# Cationic small molecules in Syrian hamster cecal contents at room temperature

Cecal contents were collected from Syrian hamsters housed at 22 °C for a week and analysed by capillary electrophoresis time-of-flight mass spectrometry in positive ion mode, which captures charged polar metabolites such as amino acids, amines and nucleosides. The cecum is a major site of bacterial fermentation, so its contents mix host-derived, dietary and microbial metabolites. These animals served as the room-temperature reference in a study of how ambient temperature shapes gut-microbiota metabolism.

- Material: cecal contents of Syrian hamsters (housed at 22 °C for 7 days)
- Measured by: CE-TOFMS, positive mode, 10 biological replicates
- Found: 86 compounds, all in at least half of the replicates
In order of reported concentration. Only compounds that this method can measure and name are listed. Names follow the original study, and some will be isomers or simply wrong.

1. Glutamic acid
2. Aspartic acid
3. 5-Aminopentanoic acid
4. Alanine
5. Glycine
6. Glutamine
7. Proline
8. Threonine
9. Lysine
10. Serine
11. Citrulline
12. Valine
13. Arginine
14. Uridine
15. Taurine
16. Allantoin
17. Histidine
18. GABA
19. 5-Oxoproline
20. Hydroxyproline
21. Thymidine
22. Asparagine
23. Inosine
24. Ornithine
25. Hypoxanthine
26. Adenosine
27. Leucine
28. Tyrosine
29. Isoleucine
30. Choline
31. Methionine
32. beta-Alanine
33. Nicotinamide
34. Creatine
35. 5-Hydroxyindoleacetic acid
36. Homoserine
37. Adenine
38. Tryptophan
39. Ala-Ala
40. Betaine
41. Betaine aldehyde
42. N-Methylalanine
43. Argininosuccinic acid
44. Putrescine
45. Phenylalanine
46. Methionine sulfoxide
47. Spermidine
48. Guanine
49. Pyridoxamine 5'-phosphate
50. N-Acetylhistidine
51. 4-Aminobenzoic acid
52. S-Adenosylmethionine
53. Cytidine
54. 2-Aminoadipic acid
55. Pipecolic acid
56. Gly-Leu
57. N6-Acetyllysine
58. 5-Hydroxylysine
59. 3-Methylhistidine
60. N-Acetylornithine
61. 6-Aminohexanoic acid
62. ADMA
63. gamma-Butyrobetaine
64. Pyridoxine
65. 1,3-Diaminopropane
66. 5'-Methylthioadenosine
67. Creatinine
68. Tyramine
69. 4-Hydroxymethylimidazole
70. Anserine
71. N6,N6,N6-Trimethyllysine
72. 4-Guanidinobutanoic acid
73. Urocanic acid
74. Pyridoxal
75. Proline betaine
76. Sarcosine
77. Diethanolamine
78. 1-Methylhistamine
79. Tryptamine
80. N1-Acetylspermidine
81. N-Acetylputrescine
82. 3-Aminoisobutyric acid
83. Cytosine
84. Cadaverine
85. Carnitine
86. CAR 2:0

Glutamate and aspartate lead by a wide margin, followed by other free amino acids, as expected from protein breakdown in the gut lumen. 5-Aminopentanoic acid, putrescine and cadaverine are products of bacterial amino acid decarboxylation and degradation, which reflects microbial activity.